Title: Nek1 non-specific serine/threonine protein kinase in Rattus norvegicus

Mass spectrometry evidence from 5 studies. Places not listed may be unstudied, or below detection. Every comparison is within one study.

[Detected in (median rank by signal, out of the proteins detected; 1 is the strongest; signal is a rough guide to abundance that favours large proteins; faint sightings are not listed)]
• spermatocytes  #940 of 4300 (1 study)
• spermatids  #1000 of 4200 (1 study)
• Sertoli cells  #2900 of 4400 (1 study)
• testis  #3500 of 5600 (1 study)
• neurointermediate lobe of pituitary  #4500 of 7000 (1 study)
• spinal cord  #4600 of 7100 (1 study)
• INS-1E cells  #5800 of 10000 (1 study)

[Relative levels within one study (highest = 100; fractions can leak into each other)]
• fractions of INS-1E cells: cytoplasm 100, whole 40, nucleus 27, membranes 17

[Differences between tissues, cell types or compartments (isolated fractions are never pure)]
• cytoplasm vs total lysate [Rattus norvegicus INS-1E cells]: 1.9-fold higher (n=3)